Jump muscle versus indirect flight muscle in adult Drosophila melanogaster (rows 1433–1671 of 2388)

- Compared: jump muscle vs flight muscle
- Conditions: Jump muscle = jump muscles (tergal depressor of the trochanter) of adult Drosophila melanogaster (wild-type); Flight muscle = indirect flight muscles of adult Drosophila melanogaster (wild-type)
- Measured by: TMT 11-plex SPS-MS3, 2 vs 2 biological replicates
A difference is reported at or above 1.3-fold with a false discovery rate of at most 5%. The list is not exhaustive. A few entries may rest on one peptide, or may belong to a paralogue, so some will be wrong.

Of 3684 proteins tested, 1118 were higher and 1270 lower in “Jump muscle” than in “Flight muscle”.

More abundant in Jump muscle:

| gene | accession | name | fold change | same direction in |
| --- | --- | --- | --- | --- |
| wdb | Q9VB23 | Serine/threonine protein phosphatase 2A regulatory subunit | 1.6-fold | 2/2 |
| GNBP3-RA | B5X538 | LP12732p | 1.6-fold | 2/2 |
| Tctp-RA | S5PU30 | IP21842p1 | 1.6-fold | 2/2 |
| Dmel\CG10283 | Q9VJ84 | Uncharacterized protein, isoform A | 1.6-fold | 2/2 |
| Sec22 | O77434 | EG:34F3.8 protein | 1.6-fold | 2/2 |
| CG12224-RA | B9ER21 | MIP04547p | 1.6-fold | 2/2 |
| Dmel\CG11050 | Q9VMB3 | 5'-deoxynucleotidase HDDC2 | 1.6-fold | 2/2 |
| BcDNA:GH24302 | Q8IQI2 | Uncharacterized protein, isoform E | 1.6-fold | 2/2 |
| foxo | A0A0B4KGN1 | Forkhead box, sub-group O, isoform G | 1.6-fold | 2/2 |
| CG17593 | Q8SZL8 | PAT complex subunit CCDC47 | 1.6-fold | 2/2 |
| CG10135 | Q9VG26 | MIP06012p | 1.6-fold | 2/2 |
| HmgD | C0MJA0 | CG17950-PA | 1.6-fold | 2/2 |
| HSPC300 | Q8MLQ0 | FI14118p | 1.6-fold | 2/2 |
| Polr2A | Q8SXM3 | DNA-directed RNA polymerase II subunit RPB1 | 1.6-fold | 2/2 |
| Dmel\CG12883 | Q9VB09 | IP04131p | 1.6-fold | 2/2 |
| Q1RKX0 | Q1RKX0 | IP13374p | 1.6-fold | 2/2 |
| B52 | A0A0C4DHG5 | B52, isoform O | 1.6-fold | 2/2 |
| HDC16224 | Q6IJ06 | HDC16224 | 1.6-fold | 2/2 |
| SpdS | Q86P04 | RE01362p | 1.6-fold | 2/2 |
| GstE11 | Q7JVZ8 | Glutathione S transferase E11, isoform A | 1.6-fold | 2/2 |
| Dmel\CG13323 | Q4V4H7 | IP04046p | 1.6-fold | 2/2 |
| anon-EST:Posey81 | Q0KHY8 | VhaAC45-related protein, isoform B | 1.6-fold | 2/2 |
| Cyp1 | A8E774 | Peptidyl-prolyl cis-trans isomerase | 1.6-fold | 2/2 |
| Phgdh | Q9VKI8 | GH03305p | 1.6-fold | 2/2 |
| Dmel\CG10433 | Q9W2F6 | RE36793p | 1.6-fold | 2/2 |
| Su(var)2-HP2 | A1Z9S5 | RE12383p | 1.6-fold | 2/2 |
| HDAC6 | C5I7C3 | Histone deacetylase 6 isoform B | 1.6-fold | 2/2 |
| Mvl-RB | D1Z380 | MIP14840p | 1.6-fold | 2/2 |
| Dmel\CG4646 | A0A0B4LF92 | Uncharacterized protein, isoform B | 1.6-fold | 2/2 |
| fbl | Q8I0S6 | pantothenate kinase | 1.6-fold | 2/2 |
| janA-RB | C7LA86 | FI13730p | 1.6-fold | 2/2 |
| dock | Q8IPW2 | SH2/SH3 adapter protein dreadlocks | 1.6-fold | 2/2 |
| eIF3j | A0A0B4LF26 | Eukaryotic translation initiation factor 3 subunit J | 1.6-fold | 2/2 |
| Hrs-RB | B7FNJ7 | Hepatocyte growth factor-regulated tyrosine kinase substrate | 1.6-fold | 2/2 |
| CG15515 | Q9VAE5 | RE21592p | 1.6-fold | 2/2 |
| CG13364-RA | C6TP35 | RH21460p | 1.6-fold | 2/2 |
| Vha68-1 | M9PD18 | Vacuolar H[+] ATPase 68kD subunit 1, isoform B | 1.6-fold | 2/2 |
| Hacd2 | Q9VJX8 | Very-long-chain (3R)-3-hydroxyacyl-CoA dehydratase | 1.6-fold | 2/2 |
| lolal | E1JGK7 | GEO01604p1 | 1.6-fold | 2/2 |
| EloC | Q7JWD6 | Elongin C, isoform A | 1.6-fold | 2/2 |
| Galphao | D5AEN0 | G protein alpha o subunit, isoform J | 1.6-fold | 2/2 |
| Dmel\CG1737 | Q9VZ00 | FI19420p1 | 1.6-fold | 2/2 |
| Dmel\CG1239 | A0A0B4LGT7 | RNA methyltransferase | 1.6-fold | 2/2 |
| tws-RB | C8VV30 | Serine/threonine-protein phosphatase 2A 55 kDa regulatory subunit B | 1.6-fold | 2/2 |
| Rae1 | Q9W2E7 | Protein Rae1 | 1.6-fold | 2/2 |
| Dmel\CG8549 | Q9VRY5 | Ribosome maturation protein SBDS | 1.6-fold | 2/2 |
| ATP6AP2 | Q9VHG4 | ATPase H(+)-transporting accessory protein 2 | 1.6-fold | 2/2 |
| GLS | A1Z943 | Glutaminase, isoform C | 1.6-fold | 2/2 |
| SCAR | H5V8D0 | Wiskott-Aldrich syndrome protein family member | 1.6-fold | 2/2 |
| Sec23 | Q8IGT0 | Protein transport protein SEC23 | 1.6-fold | 2/2 |
| A0A1B2AJU4 | A0A1B2AJU4 | Protein kish | 1.6-fold | 2/2 |
| Dmel\CG8578 | Q9VXN3 | LD07988p | 1.6-fold | 2/2 |
| eEF1gamma | Q9NJH0 | Elongation factor 1-gamma | 1.6-fold | 2/2 |
| Q29QU2 | Q29QU2 | IP12451p | 1.6-fold | 2/2 |
| cathD | Q7K485 | CathD, isoform A | 1.6-fold | 2/2 |
| Glt | M9NCS8 | Glutactin, isoform D | 1.6-fold | 2/2 |
| Gp93 | Q9VAY2 | Glycoprotein 93 | 1.6-fold | 2/2 |
| CG1910 | Q8IGY5 | RE05782p | 1.6-fold | 2/2 |
| BEST:GH09055 | Q7JVX3 | Zinc carboxypeptidase A 1 | 1.6-fold | 2/2 |
| Dmel\CG15602 | Q4QQ70 | IP09819p | 1.6-fold | 2/2 |
| Pih1D1 | Q9VK57 | PIH1 domain-containing protein 1 | 1.6-fold | 2/2 |
| Dmel\CG17249 | Q9W0B6 | LD14179p | 1.6-fold | 2/2 |
| Stam | Q9XTL2 | Jak pathway signal transduction adaptor molecule | 1.6-fold | 2/2 |
| Sap47 | A0A0B4LH71 | Synapse-associated protein 47kD, isoform K | 1.6-fold | 2/2 |
| EndoA | B5RIU6 | Endophilin-A | 1.6-fold | 2/2 |
| krimp | L0CPQ0 | KRIMP | 1.6-fold | 2/2 |
| R5_2R:11947059..11948303 | Q7K4L9 | LD33689p | 1.6-fold | 2/2 |
| CG9893 | A0AQB0 | CG9893 protein | 1.6-fold | 2/2 |
| Fur2 | E1JJL4 | Furin 2, isoform I | 1.6-fold | 2/2 |
| Mi-2 | M9PIA6 | Mi-2, isoform D | 1.6-fold | 2/2 |
| Acer | M9PCE8 | Angiotensin-converting enzyme | 1.6-fold | 2/2 |
| cho | A0A2Z1YXZ9 | V-type proton ATPase subunit | 1.6-fold | 2/2 |
| Non2 | Q9VZY0 | LD45195p | 1.6-fold | 2/2 |
| Srp72 | Q9VDK7 | Signal recognition particle subunit SRP72 | 1.6-fold | 2/2 |
| Dmel\CG14441 | Q9W3X0 | Uncharacterized protein, isoform A | 1.6-fold | 2/2 |
| CHOp24 | Q9W4K0 | CHOp24, isoform A | 1.6-fold | 2/2 |
| IP3K1 | Q9VL83 | Kinase | 1.6-fold | 2/2 |
| Atx2 | A0A0B4LH64 | Ataxin-2, isoform D | 1.6-fold | 2/2 |
| Dmel\CG33978 | Q2PDM3 | Uncharacterized protein, isoform C | 1.6-fold | 2/2 |
| Sec24AB | A0A0B4LEK8 | Secretory 24AB, isoform C | 1.6-fold | 2/2 |
| CG10193 | A0A0B4KGQ7 | Uncharacterized protein, isoform D | 1.6-fold | 2/2 |
| CG6707-RB | C6SUZ8 | Phosphatidylinositol-4,5-bisphosphate 4-phosphatase | 1.6-fold | 2/2 |
| EG:BACR7A4.14 | Q9U1L2 | EG:BACR7A4.14 protein | 1.6-fold | 2/2 |
| for | A0A1W5Q0S1 | cGMP-dependent protein kinase | 1.6-fold | 2/2 |
| mRNA-cap | Q9VY44 | mRNA-capping enzyme | 1.6-fold | 2/2 |
| Yp1 | X2JD55 | Yolk protein 1, isoform B | 1.6-fold | 2/2 |
| CanA-14F | M9NEL1 | Serine/threonine-protein phosphatase | 1.6-fold | 2/2 |
| p120ctn | Q9NHP1 | Arm repeat protein | 1.6-fold | 2/2 |
| Dmel\CG3505 | Q8SX54 | CLIP domain-containing serine protease | 1.6-fold | 2/2 |
| BcDNA:RE63412 | Q8SYG3 | E2 ubiquitin-conjugating enzyme | 1.6-fold | 2/2 |
| Dmel\CG7556 | Q9VWL4 | GH07340p | 1.6-fold | 2/2 |
| Dmel\CG6073 | A0A0B4K7K6 | Protein HGH1 homolog | 1.6-fold | 2/2 |
| Sph242 | Q95RS6 | Phenoloxidase-activating factor 2 | 1.6-fold | 2/2 |
| flw | Q8T0U6 | Serine/threonine-protein phosphatase | 1.6-fold | 2/2 |
| Eph | Q9V4E5 | Eph receptor tyrosine kinase, isoform C | 1.6-fold | 2/2 |
| subdued | Q86P24 | Anoctamin | 1.6-fold | 2/2 |
| A0A0C4FEI6 | A0A0C4FEI6 | Actin-related protein 2/3 complex subunit 3 | 1.6-fold | 2/2 |
| Mtap | A0A0B4KG54 | S-methyl-5'-thioadenosine phosphorylase | 1.6-fold | 2/2 |
| A9UNH6 | A9UNH6 | RE06041p | 1.6-fold | 2/2 |
| mtd | Q8IPN8 | Oxidation resistance protein 1 | 1.5-fold | 2/2 |
| Dmel\CG3397 | Q9VGF1 | GH17980p | 1.5-fold | 2/2 |
| Ar4 | Q7JVH6 | LD24696p | 1.5-fold | 2/2 |
| Zn72D | Q86BI3 | Zinc-finger protein at 72D, isoform B | 1.5-fold | 2/2 |
| ph-d | B1VJD3 | Ph-d | 1.5-fold | 2/2 |
| Usp5 | Q9VZU7 | Ubiquitin carboxyl-terminal hydrolase | 1.5-fold | 2/2 |
| Nrd1 | Q9VYT3 | FI23714p1 | 1.5-fold | 2/2 |
| vnc | Q9VT75 | N-terminal amino-acid N(alpha)-acetyltransferase NatA | 1.5-fold | 2/2 |
| Ubqn | Q9VWD9 | Ubiquilin-like protein | 1.5-fold | 2/2 |
| TM9SF2 | Q9VIK1 | Transmembrane 9 superfamily member | 1.5-fold | 2/2 |
| RpS29 | A0A0C4DHE8 | Small ribosomal subunit protein uS14 | 1.5-fold | 2/2 |
| CaMKI | Q7JMV3 | Calcium/calmodulin dependent protein kinase I | 1.5-fold | 2/2 |
| MAPk-Ak2 | A4V402 | non-specific serine/threonine protein kinase | 1.5-fold | 2/2 |
| Dmel\CG1143 | Q9VZZ1 | Uncharacterized protein, isoform A | 1.5-fold | 2/2 |
| Mipp2 | Q9W438 | Multiple inositol polyphosphate phosphatase 1 | 1.5-fold | 2/2 |
| Glts | Q9VVA4 | Glutamate synthase [NADH] | 1.5-fold | 2/2 |
| spp | A7KX19 | Signal peptide peptidase | 1.5-fold | 2/2 |
| Crk | H9XVM6 | Crk oncogene, isoform E | 1.5-fold | 2/2 |
| Arts | M9PFR8 | Artemis, isoform B | 1.5-fold | 2/2 |
| Atg7 | A1ZBA9 | Autophagy-related 7, isoform B | 1.5-fold | 2/2 |
| Ufm1 | A0A0B4LFP4 | Ubiquitin-fold modifier 1 | 1.5-fold | 2/2 |

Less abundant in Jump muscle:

| gene | accession | protein name | fold change | same direction in |
| --- | --- | --- | --- | --- |
| Tango4 | Q9VYQ9 | Pleiotropic regulator 1 | 2.3-fold | 2/2 |
| A0JQ38 | A0JQ38 | IP02459p | 2.3-fold | 2/2 |
| CG13926-RA | I3VPX8 | MIP36056p1 | 2.3-fold | 2/2 |
| fog | A4V4V8 | Folded gastrulation, isoform B | 2.3-fold | 2/2 |
| pippin | Q8MLQ7 | RH09188p | 2.3-fold | 2/2 |
| Fundc1 | Q9VL16 | RE45833p | 2.3-fold | 2/2 |
| Q4V615 | Q4V615 | IP07937p | 2.3-fold | 2/2 |
| CG15893 | M9PH63 | Uncharacterized protein, isoform B | 2.3-fold | 2/2 |
| Coa7 | X2JEN8 | Uncharacterized protein, isoform C | 2.3-fold | 2/2 |
| PRL-1 | O61722 | PRL-1 phosphatase | 2.3-fold | 2/2 |
| Alat | Q8T9D5 | alanine transaminase | 2.3-fold | 2/2 |
| Dmel\CG9512 | Q9VY05 | GH11762p | 2.3-fold | 2/2 |
| Aldh | A9J7N9 | Aldehyde dehydrogenase | 2.3-fold | 2/2 |
| EG:63B12.11 | O97419 | EG:63B12.11 protein | 2.3-fold | 2/2 |
| Dmel\CG8303 | A0A0B4LFD0 | Fatty acyl-CoA reductase | 2.3-fold | 2/2 |
| Dmel\CG11905 | M9NFI4 | Uncharacterized protein, isoform L | 2.3-fold | 2/2 |
| Dmel\CG4598 | Q9VL68 | Enoyl-CoA delta isomerase 1, mitochondrial | 2.3-fold | 2/2 |
| Men-b | Q9VB69 | Malic enzyme | 2.3-fold | 2/2 |
| CG2064-RA | C1C590 | FI07747p | 2.3-fold | 2/2 |
| TwdlE | Q8SZP2 | RE71854p | 2.3-fold | 2/2 |
| Dhfr-RB | G4LU61 | dihydrofolate reductase | 2.3-fold | 2/2 |
| Sesn | A0A0B4LGG4 | Sestrin, isoform D | 2.3-fold | 2/2 |
| CG18003-RC | A1Z8D2 | (S)-2-hydroxy-acid oxidase | 2.3-fold | 2/2 |
| CHKov2 | Q9VBS0 | CHK domain ov2 | 2.3-fold | 2/2 |
| RpS4 | X2JGM9 | 40S ribosomal protein S4 | 2.3-fold | 2/2 |
| CG6867-RA | C0PTW8 | RT01583p | 2.3-fold | 2/2 |
| Rab9 | Q9VIW6 | small monomeric GTPase | 2.3-fold | 2/2 |
| Dmel\CG11200 | Q7K0F7 | Carbonyl reductase, isoform A | 2.3-fold | 2/2 |
| Dmel\CG11334 | A0A0B4KI38 | Methylthioribose-1-phosphate isomerase | 2.3-fold | 2/2 |
| Dmel\CG13907 | Q9W0L6 | GH22266p | 2.3-fold | 2/2 |
| Gale | M9ND19 | UDP-galactose 4'-epimerase, isoform B | 2.3-fold | 2/2 |
| l(2)not-RA | C4IXX8 |  | 2.2-fold | 2/2 |
| dlp | Q9GPL5 | Dally-like protein | 2.2-fold | 2/2 |
| Ccp84Ae | O97062 | Ccp84Ae | 2.2-fold | 2/2 |
| gish | Q8INB6 | Gilgamesh, isoform C | 2.2-fold | 2/2 |
| IM33 | Q9VQT8 | Immune induced molecule 33, isoform A | 2.2-fold | 2/2 |
| Gclc | A4V448 | Glutamate-cysteine ligase catalytic subunit, isoform B | 2.2-fold | 2/2 |
| EG:22E5.5 | Q960D4 | SD06560p | 2.2-fold | 2/2 |
| Dmel\CG7718 | Q8SYL0 | CDP-diacylglycerol--glycerol-3-phosphate 3-phosphatidyltransferase | 2.2-fold | 2/2 |
| Srg1 | Q9VC22 | GEO12018p1 | 2.2-fold | 2/2 |
| Dmel\CG3491 | Q9V453 | Protein strawberry notch homolog 1 | 2.2-fold | 2/2 |
| Dmel\CG30197 | Q8MKJ5 | GEO08105p1 | 2.2-fold | 2/2 |
| Dmel\CG6567 | Q9VGV9 | palmitoyl-protein hydrolase | 2.2-fold | 2/2 |
| Rab7 | O76742 | Ras-related protein Rab7 | 2.2-fold | 2/2 |
| RpS9 | C6SUW3 | Small ribosomal subunit protein uS4 | 2.2-fold | 2/2 |
| Pp4-19C | X2JG90 | Serine/threonine-protein phosphatase | 2.2-fold | 2/2 |
| lincRNA.331 | D0IQC0 | MIP12466p | 2.2-fold | 2/2 |
| mRpL38 | Q9VY48 | Mitochondrial ribosomal protein L38 | 2.2-fold | 2/2 |
| S6k | H1ZYE3 | RPS6-p70-protein kinase | 2.2-fold | 2/2 |
| Cyp4e2 | A0A0B4LFT2 | Cytochrome P450-4e2, isoform B | 2.2-fold | 2/2 |
| mRpS23 | Q8IP62 | Mitochondrial ribosomal protein S23 | 2.2-fold | 2/2 |
| Dmel\CG11147 | Q9VMM9 | RH61964p | 2.2-fold | 2/2 |
| PPP4R2r | M9PGT6 | Protein phosphatase 4 regulatory subunit 2-related protein, isoform D | 2.2-fold | 2/2 |
| Rm62 | E1JJ68 | Rm62, isoform H | 2.2-fold | 2/2 |
| Kaz | Q8MSB1 | E3 ubiquitin-protein transferase MAEA | 2.2-fold | 2/2 |
| Hmt-1 | Q9VF20 | Heavy metal tolerance factor 1 | 2.2-fold | 2/2 |
| Plp | M9PCJ5 | Pericentrin-like protein, isoform G | 2.2-fold | 2/2 |
| Acsf2 | Q9VMR6 | Medium-chain acyl-CoA ligase ACSF2, mitochondrial | 2.2-fold | 2/2 |
| Cpr66Cb | Q9VSH7 | Cuticular protein 66Cb | 2.2-fold | 2/2 |
| Mipep | Q8T8Q1 | SD07787p | 2.2-fold | 2/2 |
| RpS13 | X2J950 | Small ribosomal subunit protein uS15 | 2.2-fold | 2/2 |
| AP-2sigma | Q9VDC3 | AP complex subunit sigma | 2.2-fold | 2/2 |
| Dmel\CG2061 | M9PH85 | LanC-like protein 3 homolog | 2.2-fold | 2/2 |
| Rbp | A0A126GUV2 | RIM-binding protein, isoform M | 2.2-fold | 2/2 |
| mRpL40 | Q9VGP7 | Mitochondrial ribosomal protein L40 | 2.2-fold | 2/2 |
| BCL7-like | O76857 | BCL7-like | 2.2-fold | 2/2 |
| pot | Q9VYS2 | GH09980p | 2.2-fold | 2/2 |
| cyp6a2 | Q6TH81 | Cytochrome P450 | 2.2-fold | 2/2 |
| Alr | Q8SX43 | Sulfhydryl oxidase | 2.2-fold | 2/2 |
| CRIF | Q9VP13 | CR6-interacting factor | 2.2-fold | 2/2 |
| BcDNA.GH06717 | Q9U4G9 | Oligopeptide transporter 1 | 2.2-fold | 2/2 |
| DMG4-MB6.chr3R.35.021 | A0A0B4LHP3 | Metallothionein F, isoform A | 2.1-fold | 2/2 |
| Dmel\CG5112 | Q9VBQ5 | LD38433p | 2.1-fold | 2/2 |
| A0A1B2AKT8 | A0A1B2AKT8 | GEO07170p1 | 2.1-fold | 2/2 |
| Nmdmc | A0A0B4KFE5 | NAD-dependent methylenetetrahydrofolate dehydrogenase, isoform C | 2.1-fold | 2/2 |
| Dmel\CG3226 | Q9W3Y3 | Calcyclin-binding protein | 2.1-fold | 2/2 |
| CG5045 | A0AN47 | ATP-dependent Clp protease proteolytic subunit | 2.1-fold | 2/2 |
| CG9798 | Q95T98 | Elongation of very long chain fatty acids protein | 2.1-fold | 2/2 |
| snu | A0A0B4JD13 | Snustorr, isoform D | 2.1-fold | 2/2 |
| Pdp | Q9W3Q1 | GM14286p | 2.1-fold | 2/2 |
| Dmel\CG5045 | Q9VKY3 | ATP-dependent Clp protease proteolytic subunit | 2.1-fold | 2/2 |
| Acbp7 | Q9VQI6 | LD25952p | 2.1-fold | 2/2 |
| ArfGAP1 | M9PFF1 | ADP-ribosylation factor GTPase activating protein 1, isoform B | 2.1-fold | 2/2 |
| CG9314 | C0MII2 | CG9314-PA | 2.1-fold | 2/2 |
| Doa | Q86B72 | Darkener of apricot, isoform R | 2.1-fold | 2/2 |
| nuf-RB | D3DML9 | MIP16041p | 2.1-fold | 2/2 |
| TFAM | Q86BR8 | Mitochondrial transcription factor A, isoform B | 2.1-fold | 2/2 |
| Tom5 | Q8IRD0 | RH17559p | 2.1-fold | 2/2 |
| AP-2mu | O62530 | Adaptor protein complex 2, mu subunit, isoform A | 2.1-fold | 2/2 |
| larp | A0A0B4K7Y7 | La related protein, isoform G | 2.1-fold | 2/2 |
| ACC | A1Z784 | Acetyl-CoA carboxylase, isoform A | 2.1-fold | 2/2 |
| Dmel\CG32298 | Q8IRF1 | IP08610p | 2.1-fold | 2/2 |
| Gas8 | X2JI73 | Growth arrest specific protein 8, isoform D | 2.1-fold | 2/2 |
| Dmel\CG18528 | Q9VC87 | RE57978p | 2.1-fold | 2/2 |
| Tmem63 | Q6NP91 | Mechanosensitive cation channel Tmem63 | 2.1-fold | 2/2 |
| CG43101-RA | F0JAR5 | MIP29410p1 | 2.1-fold | 2/2 |
| SRPK | Q9GSP5 | SR protein kinase 1 | 2.1-fold | 2/2 |
| Dmel\CG13251 | Q9VPC7 | CCDC66 domain-containing protein | 2.1-fold | 2/2 |
| Pdpr | Q8MQN6 | RE39339p | 2.1-fold | 2/2 |
| Akh-RA | B7FNL4 | IP01764p | 2.1-fold | 2/2 |
| ZnT86D | Q9VGS1 | LD23375p | 2.1-fold | 2/2 |
| Triap2 | Q6NLJ9 | AT19138p | 2.1-fold | 2/2 |
| Ugt35A1 | Q9XYN4 | UDP-glycosyltransferase | 2.1-fold | 2/2 |
| Bruce | Q9VH01 | BIR repeat containing ubiquitin-conjugating enzyme, isoform A | 2.1-fold | 2/2 |
| l(2)k09913 | Q8MLS7 | Lethal (2) k09913, isoform D | 2.1-fold | 2/2 |
| CG12128-RA | D3PK78 | GM22547p | 2.1-fold | 2/2 |
| Dmel\CG7470 | Q9VNW6 | Delta-1-pyrroline-5-carboxylate synthase | 2.1-fold | 2/2 |
| Mtpbeta | Q9W1H8 | acetyl-CoA C-acyltransferase | 2.1-fold | 2/2 |
| Dmel\CG5506 | Q9VVM2 | LP12049p | 2.1-fold | 2/2 |
| Sccpdh2 | Q9VG81 | RH49330p | 2-fold | 2/2 |
| Cpr30F | Q8IPD8 | Cuticular protein 30F | 2-fold | 2/2 |
| Cpr72Ea | Q9VV44 | Cuticular protein 72Ea | 2-fold | 2/2 |
| HP1c | Q9VCU6 | Heterochromatin protein 1c | 2-fold | 2/2 |
| IscU | Q9VHK6 | Iron-sulfur cluster assembly enzyme IscU | 2-fold | 2/2 |
| AMPKalpha | Q5U118 | Non-specific serine/threonine protein kinase | 2-fold | 2/2 |
| AANATL2 | Q9VMG0 | Arylalkylamine N-acetyltransferase-like 2 | 2-fold | 2/2 |
| m | Q9VYU8 | Miniature | 2-fold | 2/2 |
| Dmel\CG3663 | Q9W127 | Isochorismatase domain-containing protein 1 | 2-fold | 2/2 |
| ect | M9PHZ2 | Ectodermal, isoform E | 2-fold | 2/2 |